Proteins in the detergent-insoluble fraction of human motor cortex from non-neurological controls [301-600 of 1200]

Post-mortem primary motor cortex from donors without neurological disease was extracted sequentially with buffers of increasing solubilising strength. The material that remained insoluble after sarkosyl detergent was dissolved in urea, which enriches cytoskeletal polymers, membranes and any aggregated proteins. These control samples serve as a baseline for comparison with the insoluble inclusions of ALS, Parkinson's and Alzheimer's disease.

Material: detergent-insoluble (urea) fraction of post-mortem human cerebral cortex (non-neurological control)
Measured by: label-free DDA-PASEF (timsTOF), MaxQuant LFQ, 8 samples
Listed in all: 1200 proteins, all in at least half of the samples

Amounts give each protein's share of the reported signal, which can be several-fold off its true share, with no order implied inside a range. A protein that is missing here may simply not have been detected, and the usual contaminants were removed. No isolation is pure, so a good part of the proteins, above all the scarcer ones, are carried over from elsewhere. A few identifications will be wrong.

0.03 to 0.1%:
Gene name,Accession,Protein,Annotated in
ACSL6,Q9UKU0,Long-chain-fatty-acid--CoA ligase 6,mitochondrion and peroxisome
AGAP2,Q99490,"Arf-GAP with GTPase, ANK repeat and PH domain-containing protein 2",cytoplasm and nucleus
ANKS1B,Q7Z6G8,Ankyrin repeat and sterile alpha motif domain-containing protein 1B,cytoplasm and nucleus
AP3B2,Q13367,AP-3 complex subunit beta-2,cytoplasmic vesicle and clathrin-coated vesicle membrane
ARHGAP1,Q07960,Rho GTPase-activating protein 1,cytoplasm
ARHGDIA,P52565,Rho GDP-dissociation inhibitor 1,cytoplasm
ATP1B1,P05026,Sodium/potassium-transporting ATPase subunit beta-1,cell membrane and apical cell membrane
ATP6V1G2,O95670,V-type proton ATPase subunit G 2,melanosome and cytoplasmic vesicle
CAMK1D,Q8IU85,Calcium/calmodulin-dependent protein kinase type 1D,cytoplasm and nucleus
CAMKK1,Q8N5S9,Calcium/calmodulin-dependent protein kinase kinase 1,cytoplasm and nucleus
CCT3,P49368,T-complex protein 1 subunit gamma,cytoplasm
COL6A2,P12110,Collagen alpha-2(VI) chain,secreted and extracellular space
CSDE1,O75534,Cold shock domain-containing protein E1,cytoplasm and stress granule
CSRP1,P21291,Cysteine and glycine-rich protein 1,nucleus
DBT,P11182,"Lipoamide acyltransferase component of branched-chain alpha-keto acid dehydrogenase complex, mitochondrial",mitochondrion
DNAJC6,O75061,Auxilin,cytoplasmic vesicle and clathrin-coated vesicle
DST,Q03001,Dystonin,cytoplasm and cytoskeleton
DYNC1LI2,O43237,Cytoplasmic dynein 1 light intermediate chain 2,cytoplasm and cytoskeleton
ESYT1,Q9BSJ8,Extended synaptotagmin-1,endoplasmic reticulum and cell membrane
GDI1,P31150,Rab GDP dissociation inhibitor alpha,cytoplasm and Golgi
GDI2,P50395,Rab GDP dissociation inhibitor beta,cytoplasm and membrane
GNL1,P36915,Guanine nucleotide-binding protein-like 1,
HK1,P19367,Hexokinase-1,mitochondrion and cytoplasm
HMOX2,P30519,Heme oxygenase 2,microsome membrane and endoplasmic reticulum
HSP90AB2P,Q58FF8,Putative heat shock protein HSP 90-beta 2,cytoplasm
HSPA2,P54652,Heat shock-related 70 kDa protein 2,cytoplasm and cytoskeleton
IDH3B,O43837,"Isocitrate dehydrogenase [NAD] subunit beta, mitochondrial",mitochondrion
KIAA1217,Q5T5P2,Sickle tail protein homolog,cytoplasm and cytoskeleton
KIF5C,O60282,Kinesin heavy chain isoform 5C,cytoplasm and cytoskeleton
LSAMP,Q13449,Limbic system-associated membrane protein,cell membrane
MAP6,Q96JE9,Microtubule-associated protein 6,cytoplasm and cytoskeleton
MOG,Q16653,Myelin-oligodendrocyte glycoprotein,cell membrane
MVP,Q14764,Major vault protein,cytoplasm and nucleus
NAMPT,P43490,Nicotinamide phosphoribosyltransferase,nucleus and cytoplasm
NDUFA5,Q16718,NADH dehydrogenase [ubiquinone] 1 alpha subcomplex subunit 5,mitochondrion
NDUFB9,Q9Y6M9,NADH dehydrogenase [ubiquinone] 1 beta subcomplex subunit 9,mitochondrion
PAFAH1B1,P43034,Platelet-activating factor acetylhydrolase IB subunit beta,cytoplasm and cytoskeleton
PDE2A,O00408,"cGMP-dependent 3',5'-cyclic phosphodiesterase",cell membrane and mitochondrion
PDHB,P11177,"Pyruvate dehydrogenase E1 component subunit beta, mitochondrial",mitochondrion
PHB2,Q99623,Prohibitin-2,mitochondrion and cytoplasm
PHGDH,O43175,D-3-phosphoglycerate dehydrogenase,
PRKACB,P22694,cAMP-dependent protein kinase catalytic subunit beta,cytoplasm and cell membrane
RAB11FIP5,Q9BXF6,Rab11 family-interacting protein 5,cytoplasm and recycling endosome membrane
RAB3GAP1,Q15042,Rab3 GTPase-activating protein catalytic subunit,cytoplasm and endoplasmic reticulum
RNH1,P13489,Ribonuclease inhibitor,cytoplasm and nucleus
SBF1,O95248,Myotubularin-related protein 5,cytoplasm and perinuclear region
SCN2A,Q99250,Sodium channel protein type 2 subunit alpha,cell membrane
SEPTIN2,Q15019,Septin-2,cytoplasm and cytoskeleton
STK39,Q9UEW8,STE20/SPS1-related proline-alanine-rich protein kinase,cytoplasm and nucleus
STRAP,Q9Y3F4,Serine-threonine kinase receptor-associated protein,cytoplasm and nucleus
TPPP,O94811,Tubulin polymerization-promoting protein,Golgi and cytoplasm
TRIO,O75962,Triple functional domain protein,cytoplasm and cell projection
TWF2,Q6IBS0,Twinfilin-2,cytoplasm and cytoskeleton
VPS33B,Q9H267,Vacuolar protein sorting-associated protein 33B,late endosome membrane and lysosome
WDR47,O94967,WD repeat-containing protein 47,cytoplasm and cytoskeleton

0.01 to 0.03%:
Gene,Accession,Description,Annotated in
ABLIM2,Q6H8Q1,Actin-binding LIM protein 2,cytoplasm
ACACA,Q13085,Acetyl-CoA carboxylase 1,cytoplasm and cytosol
ACOT7,O00154,Cytosolic acyl coenzyme A thioester hydrolase,cytoplasm and cytosol
ACSF2,Q96CM8,"Medium-chain acyl-CoA ligase ACSF2, mitochondrial",mitochondrion
ACSF3,Q4G176,"Malonate--CoA ligase ACSF3, mitochondrial",mitochondrion
ACSL3,O95573,Fatty acid CoA ligase Acsl3,mitochondrion and peroxisome
ACTR3,P61158,Actin-related protein 3,cytoplasm and cytoskeleton
ADAP1,O75689,Arf-GAP with dual PH domain-containing protein 1,nucleus and cytoplasm
ADD1,P35611,Alpha-adducin,cytoplasm and cytoskeleton
AHSA1,O95433,Activator of 90 kDa heat shock protein ATPase homolog 1,cytoplasm and cytosol
AKR1A1,P14550,Aldo-keto reductase family 1 member A1,cytoplasm and cytosol
AKR1C1,Q04828,Aldo-keto reductase family 1 member C1,cytoplasm and cytosol
AP2A2,O94973,AP-2 complex subunit alpha-2,cell membrane and membrane
AP3D1,O14617,AP-3 complex subunit delta-1,cytoplasm and Golgi
ARFGEF2,Q9Y6D5,Brefeldin A-inhibited guanine nucleotide-exchange protein 2,cytoplasm and membrane
ARFGEF3,Q5TH69,Brefeldin A-inhibited guanine nucleotide-exchange protein 3,cytoplasm and cytoplasmic vesicle
ARHGAP35,Q9NRY4,Rho GTPase-activating protein 35,cytoplasm and cytoskeleton
ARPC1A,Q92747,Actin-related protein 2/3 complex subunit 1A,cytoplasm and cytoskeleton
ARPC4,P59998,Actin-related protein 2/3 complex subunit 4,cytoplasm and cytoskeleton
ATP1A1,P05023,Sodium/potassium-transporting ATPase subunit alpha-1,cell membrane and basolateral cell membrane
ATP1A2,P50993,Sodium/potassium-transporting ATPase subunit alpha-2,membrane and cell membrane
ATP6V0D1,P61421,V-type proton ATPase subunit d 1,membrane and lysosome
ATP6V1H,Q9UI12,V-type proton ATPase subunit H,cytoplasmic vesicle and clathrin-coated vesicle membrane
BAIAP2,Q9UQB8,BAR/IMD domain-containing adapter protein 2,cytoplasm and membrane
BRSK1,Q8TDC3,Serine/threonine-protein kinase BRSK1,cytoplasm and nucleus
CAMK4,Q16566,Calcium/calmodulin-dependent protein kinase type IV,cytoplasm and nucleus
CAMKK2,Q96RR4,Calcium/calmodulin-dependent protein kinase kinase 2,nucleus and cytoplasm
CAPZA2,P47755,F-actin-capping protein subunit alpha-2,
CAVIN1,Q6NZI2,Caveolae-associated protein 1,membrane and caveola
CCT4,P50991,T-complex protein 1 subunit delta,cytoplasm and melanosome
CCT6A,P40227,T-complex protein 1 subunit zeta,cytoplasm
CCT7,Q99832,T-complex protein 1 subunit eta,cytoplasm
CCT8,P50990,T-complex protein 1 subunit theta,cytoplasm and cytoskeleton
CDC42BPB,Q9Y5S2,Serine/threonine-protein kinase MRCK beta,cytoplasm and cell membrane
CDK18,Q07002,Cyclin-dependent kinase 18,
CEP170B,Q9Y4F5,Centrosomal protein of 170 kDa protein B,cytoplasm and cytoskeleton
CHCHD3,Q9NX63,MICOS complex subunit MIC19,mitochondrion and cytoplasm
CISD1,Q9NZ45,CDGSH iron-sulfur domain-containing protein 1,mitochondrion
CKMT1A,P12532,"Creatine kinase U-type, mitochondrial",mitochondrion
CLU,P10909,Clusterin,secreted and cytoplasm
CNDP2,Q96KP4,Cytosolic non-specific dipeptidase,cytoplasm
CNKSR2,Q8WXI2,Connector enhancer of kinase suppressor of ras 2,cytoplasm and membrane
CNRIP1,Q96F85,CB1 cannabinoid receptor-interacting protein 1,
CNTNAP1,P78357,Contactin-associated protein 1,membrane and cell junction
COASY,Q13057,Bifunctional coenzyme A synthase,cytoplasm and mitochondrion
COPA,P53621,Coatomer subunit alpha,cytoplasm and Golgi
COPG1,Q9Y678,Coatomer subunit gamma-1,cytoplasm and Golgi
CORO2B,Q9UQ03,Coronin-2B,cytoplasm and cytoskeleton
CORO7,P57737,Coronin-7,Golgi and cytoplasmic vesicle
COX7A2,P14406,"Cytochrome c oxidase subunit 7A2, mitochondrial",mitochondrion
COX7A2L,O14548,"Cytochrome c oxidase subunit 7A2-like, mitochondrial",mitochondrion
CPNE6,O95741,Copine-6,cytoplasm and cell membrane
CRIP2,P52943,Cysteine-rich protein 2,
CSE1L,P55060,Exportin-2,cytoplasm and nucleus
CTNND1,O60716,Catenin delta-1,cell junction and adherens junction
CTSD,P07339,Cathepsin D,lysosome and melanosome
CYC1,P08574,"Cytochrome c1, heme protein, mitochondrial",mitochondrion
CYRIA,Q9H0Q0,CYFIP-related Rac1 interactor A,membrane
DBN1,Q16643,Drebrin,cytoplasm and cell projection
DBNL,Q9UJU6,Drebrin-like protein,cytoplasm and cytoskeleton
DCLK2,Q8N568,Serine/threonine-protein kinase DCLK2,cytoplasm and cytoskeleton
DGKB,Q9Y6T7,Diacylglycerol kinase beta,postsynaptic cell membrane and cell membrane
DHX9,Q08211,ATP-dependent RNA helicase A,nucleus and nucleoplasm
DLGAP3,O95886,Disks large-associated protein 3,cell membrane and postsynaptic density
DLST,P36957,"Dihydrolipoyllysine-residue succinyltransferase component of 2-oxoglutarate dehydrogenase complex, mitochondrial",mitochondrion and nucleus
DMWD,Q09019,Dystrophia myotonica WD repeat-containing protein,cytoplasm and nucleus
DOCK3,Q8IZD9,Dedicator of cytokinesis protein 3,cytoplasm
DYNC1I1,O14576,Cytoplasmic dynein 1 intermediate chain 1,cytoplasm and chromosome
DYNLRB1/DYNLRB2,Q9NP97,Dynein light chain roadblock-type 1,cytoplasm and cytoskeleton
EIF4A1,P60842,Eukaryotic initiation factor 4A-I,cytoplasm and perinuclear region
EIF5A/EIF5AL1,P63241,Eukaryotic translation initiation factor 5A-1,cytoplasm and nucleus
ELOC,Q15369,Elongin-C,nucleus
EMD,P50402,Emerin,nucleus
ENO2,P09104,Gamma-enolase,cytoplasm and cell membrane
EPB41L2,O43491,Band 4.1-like protein 2,cytoplasm and cytoskeleton
EPRS1,P07814,Bifunctional glutamate/proline--tRNA ligase,cytoplasm and cytosol
ERLIN2,O94905,Erlin-2,endoplasmic reticulum
FARP1,Q9Y4F1,"FERM, ARHGEF and pleckstrin domain-containing protein 1",cell membrane and synapse
FARSA,Q9Y285,Phenylalanine--tRNA ligase alpha subunit,cytoplasm
FARSB,Q9NSD9,Phenylalanine--tRNA ligase beta subunit,cytoplasm
FGA,P02671,Fibrinogen alpha chain,secreted
FHL1,Q13642,Four and a half LIM domains protein 1,cytoplasm and nucleus
FMNL2,Q96PY5,Formin-like protein 2,cytoplasm
FYN,P06241,Tyrosine-protein kinase Fyn,cytoplasm and nucleus
GABRA1,P14867,Gamma-aminobutyric acid receptor subunit alpha-1,postsynaptic cell membrane and cell membrane
GABRB2,P47870,Gamma-aminobutyric acid receptor subunit beta-2,postsynaptic cell membrane and cell membrane
GDAP1,Q8TB36,Ganglioside-induced differentiation-associated protein 1,mitochondrion and cytoplasm
GNAI1,P63096,Guanine nucleotide-binding protein G(i) subunit alpha-1,nucleus and cytoplasm
GNB5,O14775,Guanine nucleotide-binding protein subunit beta-5,membrane
GPSM1,Q86YR5,G-protein-signaling modulator 1,cytoplasm and cytosol
GSTK1,Q9Y2Q3,Glutathione S-transferase kappa 1,peroxisome
GSTM3,P21266,Glutathione S-transferase Mu 3,cytoplasm
GYS1,P13807,"Glycogen [starch] synthase, muscle",
H1-4,P10412,Histone H1.4,nucleus and chromosome
H2AC14/H2AC12/H2AJ/…,Q99878,Histone H2A type 1-J,nucleus and chromosome
HADHB,P55084,"Trifunctional enzyme subunit beta, mitochondrial",mitochondrion and endoplasmic reticulum
HDLBP,Q00341,Vigilin,cytoplasm and nucleus
HNRNPA0,Q13151,Heterogeneous nuclear ribonucleoprotein A0,nucleus
HNRNPC/HNRNPCL2,P07910,Heterogeneous nuclear ribonucleoproteins C1/C2,nucleus
HNRNPF,P52597,Heterogeneous nuclear ribonucleoprotein F,nucleus and nucleoplasm
HNRNPR,O43390,Heterogeneous nuclear ribonucleoprotein R,nucleus and microsome
HOMER1,Q86YM7,Homer protein homolog 1,cytoplasm and postsynaptic density
HSD17B10,Q99714,3-hydroxyacyl-CoA dehydrogenase type-2,mitochondrion
HSD17B4,P51659,Peroxisomal multifunctional enzyme type 2,peroxisome
HSPA12B,Q96MM6,Heat shock 70 kDa protein 12B,
HSPA1B/HSPA1A,P0DMV9,Heat shock 70 kDa protein 1B,cytoplasm and cytoskeleton
HSPA5,P11021,Endoplasmic reticulum chaperone BiP,endoplasmic reticulum and melanosome
HTT,P42858,Huntingtin,cytoplasm and nucleus
IDH3A,P50213,"Isocitrate dehydrogenase [NAD] subunit alpha, mitochondrial",mitochondrion
IGSF9B,Q9UPX0,Protein turtle homolog B,postsynaptic cell membrane and postsynaptic density
ITPKA,P23677,Inositol-trisphosphate 3-kinase A,cytoplasm and cytoskeleton
KALRN,O60229,Kalirin,cytoplasm and cytoskeleton
KIAA0513,O60268,Uncharacterized protein KIAA0513,cytoplasm
KIF1A,Q12756,Kinesin-like protein KIF1A,cytoplasm and cytoskeleton
KIF2A,O00139,Kinesin-like protein KIF2A,cytoplasm and cytoskeleton
KPNA6,O60684,Importin subunit alpha-7,
KPNB1,Q14974,Importin subunit beta-1,cytoplasm and nucleus
LARS1,Q9P2J5,"Leucine--tRNA ligase, cytoplasmic",cytoplasm
LARS2,Q15031,"Leucine--tRNA ligase, mitochondrial",mitochondrion
MACF1,Q9UPN3,"Microtubule-actin cross-linking factor 1, isoforms 1/2/3/4/5",cytoplasm and cytoskeleton
MADD,Q8WXG6,MAP kinase-activating death domain protein,cell membrane and cytoplasm
MAP2K4,P45985,Dual specificity mitogen-activated protein kinase kinase 4,cytoplasm and nucleus
MAPK1,P28482,Mitogen-activated protein kinase 1,cytoplasm and cytoskeleton
MAPK10,P53779,Mitogen-activated protein kinase 10,cytoplasm and membrane
MAPRE3,Q9UPY8,Microtubule-associated protein RP/EB family member 3,cytoplasm and cytoskeleton
MARS1,P56192,"Methionine--tRNA ligase, cytoplasmic",cytoplasm and cytosol
MAST3,O60307,Microtubule-associated serine/threonine-protein kinase 3,cytoplasm
MDH1,P40925,"Malate dehydrogenase, cytoplasmic",cytoplasm and cytosol
MDH2,P40926,"Malate dehydrogenase, mitochondrial",mitochondrion
MINK1,Q8N4C8,Misshapen-like kinase 1,cytoplasm and postsynaptic density
MLF2,Q15773,Myeloid leukemia factor 2,cytoplasm and nucleus
MMS19,Q96T76,MMS19 nucleotide excision repair protein homolog,nucleus and cytoplasm
MPP1,Q00013,55 kDa erythrocyte membrane protein,cell membrane and cell projection
MPP2,Q14168,MAGUK p55 subfamily member 2,cytoplasm and cytoskeleton
MYO18A,Q92614,Unconventional myosin-XVIIIa,Golgi and cytoplasm
MYO1D,O94832,Unconventional myosin-Id,cytoplasm and perikaryon
NAP1L1,P55209,Nucleosome assembly protein 1-like 1,nucleus and melanosome
NBEA,Q8NFP9,Neurobeachin,cytoplasm and membrane
NCAM1,P13591,Neural cell adhesion molecule 1,cell membrane and secreted
NCDN,Q9UBB6,Neurochondrin,cytoplasm and cytosol
NDUFA12,Q9UI09,NADH dehydrogenase [ubiquinone] 1 alpha subcomplex subunit 12,mitochondrion
NDUFA13,Q9P0J0,NADH dehydrogenase [ubiquinone] 1 alpha subcomplex subunit 13,mitochondrion and nucleus
NDUFA4,O00483,Cytochrome c oxidase subunit NDUFA4,mitochondrion
NDUFA8,P51970,NADH dehydrogenase [ubiquinone] 1 alpha subcomplex subunit 8,mitochondrion
NDUFA9,Q16795,"NADH dehydrogenase [ubiquinone] 1 alpha subcomplex subunit 9, mitochondrial",mitochondrion
NDUFB10,O96000,NADH dehydrogenase [ubiquinone] 1 beta subcomplex subunit 10,mitochondrion
NDUFB8,O95169,"NADH dehydrogenase [ubiquinone] 1 beta subcomplex subunit 8, mitochondrial",mitochondrion
NDUFS3,O75489,"NADH dehydrogenase [ubiquinone] iron-sulfur protein 3, mitochondrial",mitochondrion
NDUFS8,O00217,"NADH dehydrogenase [ubiquinone] iron-sulfur protein 8, mitochondrial",mitochondrion
NEGR1,Q7Z3B1,Neuronal growth regulator 1,cell membrane
NME1,P15531,Nucleoside diphosphate kinase A,cytoplasm and nucleus
NPM1,P06748,Nucleophosmin,nucleus and nucleolus
NTRK2,Q16620,BDNF/NT-3 growth factors receptor,cell membrane and endosome membrane
NUBPL,Q8TB37,Iron-sulfur cluster transfer protein NUBPL,mitochondrion
OPCML,Q14982,Opioid-binding protein/cell adhesion molecule,cell membrane
OPTN,Q96CV9,Optineurin,cytoplasm and perinuclear region
PACS1,Q6VY07,Phosphofurin acidic cluster sorting protein 1,Golgi
PALM,O75781,Paralemmin-1,cell membrane and cell projection
PANK4,Q9NVE7,4'-phosphopantetheine phosphatase,cytoplasm
PDCD6IP,Q8WUM4,Programmed cell death 6-interacting protein,cytoplasm and cytosol
PDE1B,Q01064,"Dual specificity calcium/calmodulin-dependent 3',5'-cyclic nucleotide phosphodiesterase 1B",cytoplasm and cytosol
PDPK1/PDPK2P,O15530,3-phosphoinositide-dependent protein kinase 1,cytoplasm and nucleus
PEBP1,P30086,Phosphatidylethanolamine-binding protein 1,cytoplasm
PEX5L,Q8IYB4,PEX5-related protein,cytoplasm and membrane
PGK1,P00558,Phosphoglycerate kinase 1,cytoplasm and cytosol
PHB1,P35232,Prohibitin 1,mitochondrion and nucleus
PHPT1,Q9NRX4,14 kDa phosphohistidine phosphatase,cytoplasm
PI4KA,P42356,Phosphatidylinositol 4-kinase alpha,cytoplasm and cell membrane
PIP4K2C,Q8TBX8,Phosphatidylinositol 5-phosphate 4-kinase type-2 gamma,endoplasmic reticulum and cytoplasm
PKM,P14618,Pyruvate kinase PKM,cytoplasm and nucleus
PLEKHB1,Q9UF11,Pleckstrin homology domain-containing family B member 1,membrane and cytoplasm
PLPBP,O94903,Pyridoxal phosphate homeostasis protein,
PPFIA2,O75334,Liprin-alpha-2,cytoplasm and cell surface
PPP2R5D,Q14738,Serine/threonine-protein phosphatase 2A 56 kDa regulatory subunit delta isoform,cytoplasm and nucleus
PRDX1,Q06830,Peroxiredoxin-1,cytoplasm and melanosome
PRDX5,P30044,"Peroxiredoxin-5, mitochondrial",mitochondrion and cytoplasm
PRKAR1A,P10644,cAMP-dependent protein kinase type I-alpha regulatory subunit,cell membrane
PRKRA,O75569,Interferon-inducible double-stranded RNA-dependent protein kinase activator A,cytoplasm and perinuclear region
PSMC6,P62333,26S proteasome regulatory subunit 10B,cytoplasm and nucleus
PSMD12,O00232,26S proteasome non-ATPase regulatory subunit 12,
PTPRS,Q13332,Receptor-type tyrosine-protein phosphatase S,cell membrane and cell projection
PURA,Q00577,Transcriptional activator protein Pur-alpha,nucleus
PYGM,P11217,"Glycogen phosphorylase, muscle form",
QDPR,P09417,Dihydropteridine reductase,
RAB10,P61026,Ras-related protein Rab-10,cytoplasmic vesicle membrane and Golgi
RAB1B/RAB1C,Q9H0U4,Ras-related protein Rab-1B,cytoplasm and membrane
RAB3A,P20336,Ras-related protein Rab-3A,cytoplasm and cytosol
RAB3C,Q96E17,Ras-related protein Rab-3C,cell membrane
RAB3GAP2,Q9H2M9,Rab3 GTPase-activating protein non-catalytic subunit,cytoplasm and endoplasmic reticulum
RAB6B,Q9NRW1,Ras-related protein Rab-6B,Golgi and endoplasmic reticulum
RAN,P62826,GTP-binding nuclear protein Ran,nucleus and cytoplasm
RAPGEF2,Q9Y4G8,Rap guanine nucleotide exchange factor 2,cytoplasm and perinuclear region
RAPGEF4,Q8WZA2,Rap guanine nucleotide exchange factor 4,cytoplasm and membrane
RASGRF2,O14827,Ras-specific guanine nucleotide-releasing factor 2,cytoplasm and cell membrane
RBM14,Q96PK6,RNA-binding protein 14,nucleus and nucleolus
RELCH,Q9P260,RAB11-binding protein RELCH,recycling endosome and Golgi
RHOG,P84095,Rho-related GTP-binding protein RhoG,cell membrane
RHOT1,Q8IXI2,Mitochondrial Rho GTPase 1,mitochondrion
RPL4,P36578,Large ribosomal subunit protein uL4,cytoplasm
RPL6,Q02878,Large ribosomal subunit protein eL6,cytoplasm and cytosol
RPS8,P62241,Small ribosomal subunit protein eS8,cytoplasm and membrane
RTCA,O00442,RNA 3'-terminal phosphate cyclase,nucleus and nucleoplasm
SACM1L,Q9NTJ5,Phosphatidylinositol-3-phosphatase SAC1,endoplasmic reticulum and Golgi
SAMM50,Q9Y512,Sorting and assembly machinery component 50 homolog,mitochondrion and cytoplasm
SARS2,Q9NP81,"Serine--tRNA ligase, mitochondrial",mitochondrion
SCP2,P22307,Sterol carrier protein 2,peroxisome and cytoplasm
SCRN1,Q12765,Secernin-1,cytoplasm
SDR39U1,Q9NRG7,Epimerase family protein SDR39U1,
SEC22B,O75396,Vesicle-trafficking protein SEC22b,endoplasmic reticulum and Golgi
SEPTIN8,Q92599,Septin-8,cytoplasm and cytoskeleton
SEPTIN9,Q9UHD8,Septin-9,cytoplasm and cytoskeleton
SH3GL2,Q99962,Endophilin-A1,cytoplasm and membrane
SIRT2,Q8IXJ6,NAD-dependent protein deacetylase sirtuin-2,nucleus and cytoplasm
SLC1A3,P43003,Excitatory amino acid transporter 1,cell membrane
SLC25A11,Q02978,Mitochondrial 2-oxoglutarate/malate carrier protein,mitochondrion
SLC25A22,Q9H936,Mitochondrial glutamate carrier 1,mitochondrion
SLC25A4,P12235,ADP/ATP translocase 1,mitochondrion and membrane
SRC,P12931,Proto-oncogene tyrosine-protein kinase Src,cell membrane and mitochondrion
STAT1,P42224,Signal transducer and activator of transcription 1-alpha/beta,cytoplasm and nucleus
STAT3,P40763,Signal transducer and activator of transcription 3,cytoplasm and nucleus
STK32C,Q86UX6,Serine/threonine-protein kinase 32C,
STOML2,Q9UJZ1,"Stomatin-like protein 2, mitochondrial",cell membrane and mitochondrion
STX1B,P61266,Syntaxin-1B,membrane and nucleus
TANC2,Q9HCD6,Protein TANC2,cell projection and dendritic spine
TARDBP,Q13148,TAR DNA-binding protein 43,nucleus and cytoplasm
TBK1,Q9UHD2,Serine/threonine-protein kinase TBK1,cytoplasm
TCP1,P17987,T-complex protein 1 subunit alpha,cytoplasm and cytosol
TGM2,P21980,Protein-glutamine gamma-glutamyltransferase 2,cytoplasm and cytosol
TKT,P29401,Transketolase,
TMOD2,Q9NZR1,Tropomodulin-2,cytoplasm and cytoskeleton
TNR,Q92752,Tenascin-R,secreted and extracellular space
TRAP1,Q12931,"Heat shock protein 75 kDa, mitochondrial",mitochondrion
TTLL12,Q14166,Tubulin--tyrosine ligase-like protein 12,cytoplasm and midbody
UPF1,Q92900,Regulator of nonsense transcripts 1,cytoplasm and p-body
UQCRFS1,P47985,"Cytochrome b-c1 complex subunit Rieske, mitochondrial",mitochondrion
USO1,O60763,General vesicular transport factor p115,cytoplasm and cytosol
VCPIP1,Q96JH7,Deubiquitinating protein VCPIP1,nucleus and cytoplasm
VPS29,Q9UBQ0,Vacuolar protein sorting-associated protein 29,cytoplasm and membrane
VPS35,Q96QK1,Vacuolar protein sorting-associated protein 35,cytoplasm and membrane
VPS4A,Q9UN37,Vacuolar protein sorting-associated protein 4A,late endosome membrane and midbody
VWA1,Q6PCB0,von Willebrand factor A domain-containing protein 1,secreted and extracellular space
VWA8,A3KMH1,von Willebrand factor A domain-containing protein 8,mitochondrion and peroxisome
WIPI2,Q9Y4P8,WD repeat domain phosphoinositide-interacting protein 2,preautophagosomal structure membrane
XPO1,O14980,Exportin-1,cytoplasm and nucleus
XRCC5,P13010,X-ray repair cross-complementing protein 5,nucleus and nucleolus